Title: Cell wall proteins of young sugarcane leaves (Saccharum hybrid SP80-3280) extracted by vacuum infiltration

The youngest leaves of 7-month-old sugarcane plants were infiltrated under vacuum with calcium chloride and then lithium chloride solutions. The loosely bound wall proteins were recovered by gentle centrifugation, which avoids grinding the tissue. Proteins were identified against a sugarcane expressed-sequence-tag database, so many names come from sorghum or maize homologs. Sugarcane is a C4 grass with a type II cell wall that is rich in arabinoxylan and poor in pectin.

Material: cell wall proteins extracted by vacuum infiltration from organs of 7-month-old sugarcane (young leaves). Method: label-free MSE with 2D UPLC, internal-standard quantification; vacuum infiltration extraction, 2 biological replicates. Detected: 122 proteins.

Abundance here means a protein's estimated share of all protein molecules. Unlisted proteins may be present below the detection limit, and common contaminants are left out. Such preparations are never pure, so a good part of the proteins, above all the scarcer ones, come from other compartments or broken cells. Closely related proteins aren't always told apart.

SCEQHR1082B01; 87000 ppm
zeamatin-like protein (SCRURT2012C09); 80000 ppm
b chain semi-active e176q mutant of rice a plant - glucosidase (SCCCCL3001B10.b); 69000 ppm
probable serine protease eda2-like (SCJLRT1019E02); 65000 ppm
peroxidase (SCJFLR1035D05); 63000 ppm
basic endochitinase c precursor (SCEZRZ3015E11); 42000 ppm
subtilisin-like protease-like (SCJFRZ2011B07); 25000 ppm
loc100280824 precursor (SCSGRT2062D07); 19000 ppm
rhicadhesin receptor precursor (SCBGRT1047G10); 18000 ppm
subtilisin-like protease-like (SCJFRZ2009E12); 15000 ppm
germin-like protein (SCCCLR2C02D04); 14000 ppm
aspartic proteinase nepenthesin-1 precursor (SCVPLR1049D04); 10000 ppm
loc100285305 precursor (SCACLR2029D05); 9900 ppm
beta- -glucanase precursor (SCQSRT2031D12); 9800 ppm
glycoside family 28 precursor (SCCCCL5004G07); 9600 ppm
hypothetical protein SORBIDRAFT_08g001950 (SCCCRZ1C01H06) from Sorghum bicolor; 7800 ppm
loc100282597 precursor (SCQSRT1034D03); 7700 ppm
peroxidase 54 precursor (SCQGLR2032G02); 7500 ppm
5-methyltetrahydropteroyltriglutamate-homocysteine expressed (SCCCRZ2C03A09); 7300 ppm
alpha-l-arabinofuranosidase c-terminus family expressed (SCSGSB1007C09); 7200 ppm
germin-like protein 6a (SCUTLR1037C05); 7000 ppm
glycosyl hydrolase family 3 n terminal domain containing expressed (SCEQLR1093F09); 6600 ppm
basic class iii chitinase hib3b (SCVPRZ3029G05); 6600 ppm
peroxidase 42 precursor (SCCCAD1001C08); 6600 ppm
polygalacturonase inhibitor precursor (SCRUAD1063C06); 6500 ppm
gamma-glutamyltranspeptidase 1 precursor (SCJFRT1012G05); 6400 ppm
hypothetical protein SORBIDRAFT_06g016860 (SCJFRT2057F03) from Sorghum bicolor; 6400 ppm
aquaporin pip2-1 (SCQGLR1041H04); 6300 ppm
bacterial-induced peroxidase precursor (SCCCRT1001G12); 6200 ppm
fasciclin-like arabinogalactan protein 11-like (SCRFLR1034D04); 6000 ppm
beta-d-xylosidase 4-like (SCCCCL4009F05); 6000 ppm
polyphenol oxidase (SCEZLB1007D07); 5900 ppm
copper ion binding protein (SCAGLR2018C03); 5800 ppm
tpa: class iii peroxidase 39 precursor (SCCCRZ1002B03); 5500 ppm
peroxidase (SCCCLR1C03A09); 5400 ppm
carbonic anhydrase (SCEQLB1063G04); 4900 ppm
non-photosynthetic nadp-malic enzyme (SCCCCL3001E04.b); 4600 ppm
glycosyl hydrolase family 38 expressed (SCJLRT1020C03); 4600 ppm
serine carboxypeptidase 1 precursor (SCEZRZ3016H03); 4300 ppm
xylogen protein 1 (SCCCCL3001E03.b); 4200 ppm
beta-d-xylosidase 4-like (SCQSAM1030G04); 4100 ppm
xylanase inhibitor protein 1-like (SCSGRT2065E07.b); 4000 ppm
protein binding protein (SCMCCL6059C02); 4000 ppm
malate dehydrogenase (SCCCCL4004C11); 3800 ppm
hypothetical protein SORBIDRAFT_10g003930 (SCCCRT1003B03) from Sorghum bicolor; 3700 ppm
loc100283161 precursor (SCACAM2042B09); 3300 ppm
5-methyltetrahydropteroyltriglutamate-homocysteine expressed (SCCCCL4015F02); 3300 ppm
chitinase 2 precursor (SCQGRT3044B10); 3300 ppm
win1 precursor (SCVPRT2073C10); 3200 ppm
heparanase-like protein 2 precursor (SCSGAM2103F11); 3200 ppm
uncharacterized protein LOC100191561 (SCCCRZ1001E09) from Zea mays; 3100 ppm
polyphenol oxidase (SCBFLR1039A03); 3000 ppm
lysosomal protective protein precursor (SCQSSB1059G07); 3000 ppm
proline-rich protein apg (SCCCRT2C06G01); 2900 ppm
cysteine proteinase inhibitor (SCEQRT1025E03); 2900 ppm
protein binding protein (SCCCST2002G06); 2800 ppm
xylanase inhibitor protein 1 precursor (SCCCCL4003F09); 2800 ppm
peroxidase 70 precursor (SCSGHR1072F02); 2800 ppm
peroxidase 52 precursor (SCUTHR1063E12); 2800 ppm
hypothetical protein SORBIDRAFT_02g030940 (SCCCRZ3097D07) from Sorghum bicolor; 2700 ppm
peroxidase 39 precursor (SCCCLB1004B09); 2700 ppm
prolyl carboxypeptidase like protein precursor (SCCCHR1002F08); 2700 ppm
inorganic pyrophosphatase (SCCCLR2002G03); 2600 ppm
glycosyl hydrolases family 38 expressed (SCBFLR1083E01); 2600 ppm
peroxidase 12 precursor (SCVPLB1020D03); 2600 ppm
pathogenesis-related maize seed protein (SCVPRT2073B08); 2500 ppm
pyruvate dehydrogenase e1 component alpha subunit (SCCCCL1002D10.b); 2500 ppm
SCJLRT1020A08; 2500 ppm
glyoxalase i (SCQGLR1062E12); 2300 ppm
tpa: class iii peroxidase 14 precursor (SCCCCL3002E11.b); 2300 ppm
lysosomal alpha-mannosidase-like (SCMCCL6051E03); 2300 ppm
sedoheptulose- - chloroplastic-like (SCBGST3105A06); 2200 ppm
peroxidase 2 precursor (SCEQRT1026F09); 2200 ppm
Glycogen phosphorylase, muscle form (PYGM) from Oryctolagus cuniculus; 2200 ppm
dirigent-like protein pdir3 (SCEZLR1052H01); 2200 ppm
loc100284659 precursor (SCEQLB1066E08); 2200 ppm
uncharacterized protein LOC100191418 precursor (SCCCSB1003H06) from Zea mays; 2100 ppm
chitinase b (SCCCCL3003E07.b); 2100 ppm
hypothetical protein SORBIDRAFT_07g005420 (SCSGLR1045A10) from Sorghum bicolor; 2000 ppm
phytocyanin pup2 (SCJLLR1106C06); 1900 ppm
pectinesterase 3-like (SCSGLR1025E03); 1900 ppm
phenylalanine ammonia-lyase (SCJLRT1013C01); 1900 ppm
SCCCRZ2001D03; 1900 ppm
unknown (SCCCRZ1002F06) from Zea mays; 1800 ppm
alpha-galactosidase expressed (SCQSRT2034G08); 1800 ppm
aquaporin pip1-2 (SCAGLR2033E03); 1800 ppm
lysosomal alpha-mannosidase-like (SCBGLR1003C11); 1800 ppm
heparanase-like protein 2 precursor (SCEQRT2092B03); 1700 ppm
alpha-l-fucosidase 1 precursor (SCCCLR1C06D03); 1700 ppm
hypothetical protein SORBIDRAFT_06g023450 (SCRUAD1063B05) from Sorghum bicolor; 1600 ppm
malate dehydrogenase (SCCCLR1067B04); 1600 ppm
peroxidase 2-like (SCVPRZ2035F03); 1500 ppm
tpa: cystatin (SCEZRT2018F03); 1500 ppm
superoxide dismutase 2 (SCJFRZ1007G12); 1500 ppm
aminopeptidase m (SCCCRZ2003A07); 1500 ppm
glycosyl hydrolase family 3 n terminal domain containing expressed (SCEZLB1007A09); 1400 ppm
predicted protein (SCQGST1032H01) from Hordeum vulgare; 1300 ppm
membrane protein (SCQGLR2025F01); 1300 ppm
proton translocating pyrophosphatase (SCEQRT1024C07); 1300 ppm
drepp4 protein (SCRFFL4006E01); 1200 ppm
thaumatin-like cytokinin-binding expressed (SCCCLR2003G06); 1200 ppm
stem 28 kda glycoprotein precursor (SCACSD2018E08); 1200 ppm
disease resistance response protein 206 (SCSGFL4C03C08); 1200 ppm
methyl binding domain106 (SCAGLR1043D06); 1100 ppm
loc100285111 precursor (SCCCCL3120A04); 1100 ppm
nucleoid dna-binding protein cnd41-like (SCBGLR1023G11); 970 ppm
hypothetical protein SORBIDRAFT_01g036580 (SCRLCL6031D05) from Sorghum bicolor; 900 ppm
carbonic anhydrase (SCBGSD2051G12); 900 ppm
hypothetical protein SORBIDRAFT_06g021220 (SCJLLB2076C12) from Sorghum bicolor; 880 ppm
hypothetical protein SORBIDRAFT_03g007230 (SCRFFL5039E01) from Sorghum bicolor; 820 ppm
hypothetical protein SORBIDRAFT_03g007230 (SCJFRZ2029F03) from Sorghum bicolor; 800 ppm
nucellin-like aspartic protease (SCVPRT2077C05); 760 ppm
germin-like protein 3-7-like (SCJFRT1058A06); 700 ppm
polyphenol oxidase (SCEPAM1051D07); 660 ppm
translational inhibitor protein (SCCCLR1C01F03); 520 ppm
alpha-l-arabinofuranosidase c-terminus family expressed (SCQGLR1041C07); 470 ppm
glucan -beta-glucosidase-like (SCCCSD1C04B09); 450 ppm
polyphenol oxidase (SCVPLB1016F07); 360 ppm
xylanase inhibitor protein 1 precursor (SCJFRT1062D12.b); 280 ppm
carbonic anhydrase (SCSBSD1033C07); 240 ppm
transaminase transferring nitrogenous groups (SCBFLR1026B05); 180 ppm
aspartate aminotransferase (SCQSLR1090G03); 170 ppm

Secreted defence and wall-remodelling proteins rank highest, including zeamatin-like protein, class III peroxidases, basic endochitinase, subtilisin-like proteases and germin-like proteins. Non-destructive extraction still picks up some intracellular material, such as carbonic anhydrase and NADP-malic enzyme, which are not wall proteins. Values are molar percentages of the total protein quantified in the sample, not absolute amounts.